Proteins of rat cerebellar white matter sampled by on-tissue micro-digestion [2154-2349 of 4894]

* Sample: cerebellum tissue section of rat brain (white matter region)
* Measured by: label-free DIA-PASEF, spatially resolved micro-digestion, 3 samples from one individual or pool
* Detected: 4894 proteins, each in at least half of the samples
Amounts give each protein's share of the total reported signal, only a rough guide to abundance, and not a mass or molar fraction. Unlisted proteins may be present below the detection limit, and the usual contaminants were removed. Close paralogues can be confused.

Syap1 (Synapse-associated protein 1): 38 ppm; Cryl1 (Lambda-crystallin homolog): 38 ppm; Gsdme (Gasdermin E): 38 ppm; Ccdc124 (Uncharacterized protein RGD1310931_predicted): 38 ppm; Mavs (Mitochondrial antiviral-signaling protein): 38 ppm; Sh3kbp1 (SH3 domain-containing kinase-binding protein 1): 38 ppm; Cstf2 (Cleavage stimulation factor subunit 2): 38 ppm; Snx4 (Sorting nexin-4): 38 ppm; Emc2 (ER membrane protein complex subunit 2): 38 ppm; Ppp1r9b (Neurabin-2): 38 ppm; Ubqln2 (Ubiquilin 2 (Predicted)): 38 ppm; Araf (Serine/threonine-protein kinase A-Raf): 38 ppm; Hip1 (Huntingtin-interacting protein 1): 38 ppm; Efr3b: 38 ppm; Nat8l (N-acetylaspartate synthetase): 38 ppm; Slc25a20 (Mitochondrial carnitine/acylcarnitine carrier protein): 38 ppm; Kcnip4 (Kv channel-interacting protein 4): 38 ppm; Pef1 (Peflin): 38 ppm; Cfap36 (Cilia- and flagella-associated protein 36): 38 ppm; Dock9 (Dedicator of cytokinesis 9): 38 ppm; Aplp1 (Amyloid beta precursor like protein 1): 38 ppm; Vti1b (Vesicle transport through interaction with t-SNAREs homolog 1B): 38 ppm; Setd3 (Actin-histidine N-methyltransferase): 38 ppm.
Vps16 (Vacuolar protein sorting-associated protein 16 homolog): 38 ppm; Prmt8: 38 ppm; Sec23ip (SEC23-interacting protein): 38 ppm; Spcs2 (Signal peptidase complex subunit 2): 38 ppm; Ppp1r21 (Protein phosphatase 1 regulatory subunit 21): 38 ppm; Ndufab1 (Acyl carrier protein): 38 ppm; Mtor (Serine/threonine-protein kinase mTOR): 37 ppm; Phf5a (PHD finger-like domain-containing protein 5A): 37 ppm; Cab39l (Calcium binding protein 39-like): 37 ppm; Marcksl1 (MARCKS-related protein): 37 ppm; Pex14 (Peroxisomal membrane protein PEX14): 37 ppm; Myl3 (Myosin light chain 3): 37 ppm; Abca2 (ATP-binding cassette sub-family A member 2): 37 ppm; Sco1 (Similar to SCO cytochrome oxidase deficient homolog 1 (Yeast) (Predicted)): 37 ppm; Mprip (Myosin phosphatase Rho interacting protein): 37 ppm; Btbd8 (RCG57190): 37 ppm; Tbc1d17 (TBC1 domain family member 17): 37 ppm; Aspa (Aspartoacylase): 37 ppm; Ptpn23 (Tyrosine-protein phosphatase non-receptor type 23): 37 ppm; Nudt9 (ADP-ribose pyrophosphatase, mitochondrial): 37 ppm; Pdlim4 (PDZ and LIM domain protein 4): 37 ppm; Cdv3 (Protein CDV3 homolog): 37 ppm; Wdr48 (WD repeat-containing protein 48): 37 ppm.
Scn8a (Sodium channel protein type 8 subunit alpha): 37 ppm; Sntb2 (Beta-2-syntrophin): 37 ppm; Mtss2 (MTSS I-BAR domain containing 2): 37 ppm; Retsat (All-trans-retinol 13,14-reductase): 37 ppm; Tmem126a (Transmembrane protein 126A): 37 ppm; Sf3b1 (Splicing factor 3B subunit 1): 37 ppm; Anks1b (Ankyrin repeat and sterile alpha motif domain-containing protein 1B): 37 ppm; Fech (Ferrochelatase): 37 ppm; Hnrnpul1 (Heterogeneous nuclear ribonucleoprotein U-like 1 (Predicted)): 37 ppm; Scai (Suppressor of cancer cell invasion): 37 ppm; Uap1l1 (UDP-N-acetylhexosamine pyrophosphorylase-like protein 1): 37 ppm; Gfod1: 37 ppm; Mri1 (Methylthioribose-1-phosphate isomerase): 37 ppm; Uba6 (Ubiquitin-like modifier-activating enzyme 6): 37 ppm; Rhot2 (Mitochondrial Rho GTPase 2): 37 ppm; Osgep (tRNA N6-adenosine threonylcarbamoyltransferase): 37 ppm; Agfg2 (ArfGAP with FG repeats 2): 37 ppm; Dock1 (RCG47974, isoform CRA_e): 37 ppm; Pld3 (5'-3' exonuclease PLD3): 37 ppm; Vps4b (vesicle-fusing ATPase): 37 ppm; Fxn (Frataxin, mitochondrial): 37 ppm; Rbfox2 (RNA binding protein fox-1 homolog 2): 37 ppm; Capza1 (F-actin-capping protein subunit alpha-1): 37 ppm.
Mrm3 (Similar to putative RNA methyltransferase (Predicted)): 37 ppm; Arfgap1 (ADP-ribosylation factor GTPase-activating protein 1): 37 ppm; Csnk1a1 (Casein kinase I isoform alpha): 37 ppm; Ddx46 (Probable ATP-dependent RNA helicase DDX46): 36 ppm; Dmd (Dystrophin): 36 ppm; Sacs (Sacsin molecular chaperone): 36 ppm; Nrxn3 (Neurexin-3): 36 ppm; Nudcd3 (NudC domain containing 3): 36 ppm; Rprd1b (Regulation of nuclear pre-mRNA domain-containing protein): 36 ppm; Hdhd5 (Haloacid dehalogenase-like hydrolase domain-containing 5): 36 ppm; Folh1 (Glutamate carboxypeptidase 2): 36 ppm; Vps37c (VPS37C subunit of ESCRT-I): 36 ppm; Cdc42bpa (Serine/threonine-protein kinase MRCK alpha): 36 ppm; Sart3 (Spliceosome associated factor 3, U4/U6 recycling protein): 36 ppm; Arhgef2 (Rho guanine nucleotide exchange factor 2): 36 ppm; Ndufaf2 (NADH:ubiquinone oxidoreductase complex assembly factor 2): 36 ppm; Taok1 (Serine/threonine-protein kinase TAO1): 36 ppm; Strip2 (Striatin interacting protein 2): 36 ppm; Tubg1 (Tubulin gamma-1 chain): 36 ppm; Ubash3b (Ubiquitin associated and SH3 domain containing, B): 36 ppm; Cyth1 (Cytohesin-1): 36 ppm; Ccdc51 (Mitochondrial potassium channel): 36 ppm; C1h15orf40 (Similar to human chromosome 15 open reading frame 40, pseudogene 2): 36 ppm.
Vps53 (Vacuolar protein sorting-associated protein 53 homolog): 36 ppm; Dlgap1 (Disks large-associated protein 1): 36 ppm; Skic8 (Superkiller complex protein 8): 36 ppm; Exoc3 (Exocyst complex component 3): 36 ppm; Bnip1 (Vesicle transport protein SEC20): 36 ppm; Asap1 (Arf-GAP with SH3 domain, ANK repeat and PH domain-containing protein 1): 36 ppm; Plekhf1 (Pleckstrin homology domain-containing family F member 1): 36 ppm; Fen1 (Flap endonuclease 1): 36 ppm; Vps25 (Vacuolar protein-sorting-associated protein 25): 36 ppm; Pde1b (Dual specificity calcium/calmodulin-dependent 3',5'-cyclic nucleotide phosphodiesterase 1B): 36 ppm; Habp4 (Intracellular hyaluronan-binding protein 4): 36 ppm; Arpp19 (cAMP-regulated phosphoprotein 19): 36 ppm; Bclaf1 (Mitochondrial fission regulator 2): 36 ppm; C4 (Complement C4): 36 ppm; ENSRNOG00000063289: 36 ppm; Rcan1 (Calcipressin-1): 36 ppm; Mtfr1l (Mitochondrial fission regulator 1-like): 36 ppm; Cad (Multifunctional protein CAD): 35 ppm; Cntnap2 (Contactin associated protein 2): 35 ppm; Timm10 (Mitochondrial import inner membrane translocase subunit Tim10): 35 ppm; Efl1 (Elongation factor-like GTPase 1): 35 ppm; Vps13a (Vacuolar protein sorting 13 homolog A): 35 ppm; Slc27a4 (Arachidonate--CoA ligase): 35 ppm.
Spast (Spastin): 35 ppm; Pacsin3 (Protein kinase C and casein kinase substrate in neurons 3): 35 ppm; Clns1a (Methylosome subunit pICln): 35 ppm; Nars2 (asparagine--tRNA ligase): 35 ppm; Scrib (Protein scribble homolog): 35 ppm; Tbcel (Tubulin-specific chaperone cofactor E-like protein): 35 ppm; Syt11 (Synaptotagmin-11): 35 ppm; Kyat1 (Kynurenine--oxoglutarate transaminase 1): 35 ppm; Ppfia4 (Liprin-alpha-4): 35 ppm; Tecpr1 (Tectonin beta-propeller repeat-containing protein 1): 35 ppm; Arf4 (ADP-ribosylation factor 4): 35 ppm; Vps13c (Vacuolar protein sorting 13 homolog C): 35 ppm; Ass1 (Argininosuccinate synthase): 35 ppm; Abhd4 ((Lyso)-N-acylphosphatidylethanolamine lipase): 35 ppm; Bckdk (Branched-chain alpha-ketoacid dehydrogenase kinase): 35 ppm; Braf (non-specific serine/threonine protein kinase): 35 ppm; Emc1 (ER membrane protein complex subunit 1): 35 ppm; Ptrhd1 (peptidyl-tRNA hydrolase): 35 ppm; Sh3bgrl2 (SH3 domain-binding glutamic acid-rich-like protein): 35 ppm; Ckap4 (Cytoskeleton-associated protein 4): 35 ppm; Cadm2 (Cell adhesion molecule 2): 35 ppm; Smarcc2 (SWI/SNF related, matrix associated, actin dependent regulator of chromatin, subfamily c, member 2): 35 ppm; Ptgds (Prostaglandin-H2 D-isomerase): 35 ppm.
Bpnt1 (3'(2'),5'-bisphosphate nucleotidase 1): 35 ppm; Mat2a (S-adenosylmethionine synthase isoform type-2): 35 ppm; Rab3gap1 (Rab3 GTPase-activating protein catalytic subunit): 35 ppm; Rps6ka3 (non-specific serine/threonine protein kinase): 35 ppm; Camsap3 (Calmodulin regulated spectrin-associated protein family, member 3): 35 ppm; Hspa13 (Heat shock 70 kDa protein 13): 35 ppm; Gamt (Guanidinoacetate N-methyltransferase): 35 ppm; Rbm17 (Splicing factor 45): 35 ppm; Fntb (Protein farnesyltransferase subunit beta): 35 ppm; Ufl1 (E3 UFM1-protein ligase 1): 35 ppm; Q642A4 (UPF0598 protein C8orf82 homolog): 35 ppm; Cacnb4 (Voltage-dependent L-type calcium channel subunit beta-4): 35 ppm; Hdhd3 (Haloacid dehalogenase-like hydrolase domain-containing protein 3): 35 ppm; Nt5c3a (5'-nucleotidase): 35 ppm; Esyt1 (Extended synaptotagmin-1): 34 ppm; Kcna2 (Potassium voltage-gated channel subfamily A member 2): 34 ppm; Psmd8 (26S proteasome non-ATPase regulatory subunit 8): 34 ppm; Stx1a (Syntaxin-1A): 34 ppm; Fkbp15 (peptidylprolyl isomerase): 34 ppm; Arglu1 (Arginine and glutamate-rich protein 1): 34 ppm; Tomm40l (Mitochondrial import receptor subunit TOM40B): 34 ppm; Sdcbp (Syntenin-1): 34 ppm; Fam177a1 (Family with sequence similarity 177, member A1): 34 ppm.
Pik3c3 (Phosphatidylinositol 3-kinase catalytic subunit type 3): 34 ppm; Bzw1 (eIF5-mimic protein 2): 34 ppm; Usp46 (Ubiquitin carboxyl-terminal hydrolase 46): 34 ppm; Gripap1 (GRIP1-associated protein 1): 34 ppm; Camk1 (Calcium/calmodulin-dependent protein kinase type 1): 34 ppm; Ube2r2 (Ubiquitin-conjugating enzyme E2R 2): 34 ppm; Slc4a3 (Anion exchange protein 3): 34 ppm; Stam (RCG55706): 34 ppm; Tiprl (TIP41-like protein): 34 ppm; Calm1/Calm2/Calm3 (Calmodulin-1): 34 ppm; Phpt1 (14 kDa phosphohistidine phosphatase): 34 ppm; Exoc2 (Exocyst complex component 2): 34 ppm; Gsr (Glutathione reductase): 34 ppm; Chd4 (Chromodomain-helicase-DNA-binding protein 4): 34 ppm; Lrrc45 (Leucine rich repeat containing 45): 34 ppm; Vamp7 (Vesicle-associated membrane protein 7): 34 ppm; Zmynd10 (Zinc finger MYND domain-containing protein 10): 34 ppm; Rpl21 (Large ribosomal subunit protein eL21): 34 ppm; Qng1 (Queuosine 5'-phosphate N-glycosylase/hydrolase): 34 ppm; Slk (STE20-like serine/threonine-protein kinase): 34 ppm; Rftn2 (Raftlin family member 2): 34 ppm; Lnpep (Leucyl-cystinyl aminopeptidase): 34 ppm; Ptcd3 (Small ribosomal subunit protein mS39): 34 ppm.
Cdc5l (Cell division cycle 5-like protein): 34 ppm; Fah (Fumarylacetoacetase): 34 ppm; Srp68 (Signal recognition particle subunit SRP68): 34 ppm; Macroh2a2 (Core histone macro-H2A): 34 ppm; Fubp3 (Far upstream element binding protein 3): 34 ppm; Spag9 (C-Jun-amino-terminal kinase-interacting protein 4): 34 ppm; Atg2b (Autophagy related 2B): 34 ppm; Arl2 (ADP-ribosylation factor-like protein 2): 34 ppm; Rps20 (Small ribosomal subunit protein uS10): 34 ppm; D2hgdh (D-2-hydroxyglutarate dehydrogenase, mitochondrial): 33 ppm; Xpo7 (Exportin 7): 33 ppm; Ryr2 (Ryanodine receptor 2): 33 ppm.